== S100A1 – Protein S100, Canis lupus ==

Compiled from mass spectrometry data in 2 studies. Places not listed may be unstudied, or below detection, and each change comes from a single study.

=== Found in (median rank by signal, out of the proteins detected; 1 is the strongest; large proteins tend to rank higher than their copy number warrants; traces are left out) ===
  endothelial colony-forming cells; no. 4400 of 7200 (1 study)

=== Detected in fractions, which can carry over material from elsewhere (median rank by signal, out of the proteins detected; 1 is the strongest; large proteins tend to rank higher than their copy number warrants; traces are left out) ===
  cerebrospinal fluid, extracellular vesicles; no. 360 of 1300 (1 study)
  cerebrospinal fluid, SEC fraction 5; no. 360 of 1200 (1 study)

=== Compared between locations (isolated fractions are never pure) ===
  pooled cerebrospinal fluid from dogs; SEC fraction 3 (EV-enriched) vs intact CSF: quantified only in SEC fraction 3 (n=3)